Title: Signal recognition particle protein (ffh) in Helicobacter pylori [Q9ZK62]

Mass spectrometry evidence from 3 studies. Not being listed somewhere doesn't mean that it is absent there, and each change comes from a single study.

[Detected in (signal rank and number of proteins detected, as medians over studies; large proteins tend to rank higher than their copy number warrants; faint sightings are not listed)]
- cultured cells | rank 290 of 1100 (3 studies, 140 to 770)

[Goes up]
- shaving supernatant of live Helicobacter pylori strain J99 cells | trypsin shaving vs no trypsin, 10 min, unfixed cells | 37x (n=4)
- shaving supernatant of live Helicobacter pylori strain J99 cells | trypsin shaving vs no trypsin, 20 min, unfixed cells | 30x (n=4)
- shaving supernatant of live Helicobacter pylori strain J99 cells | trypsin shaving vs no trypsin, 30 min, unfixed cells | 29x (n=4)
- shaving supernatant of live Helicobacter pylori strain J99 cells | trypsin shaving vs no trypsin, 10 min, PFA-fixed cells | 5.7x (n=4); this study has 2 more such comparisons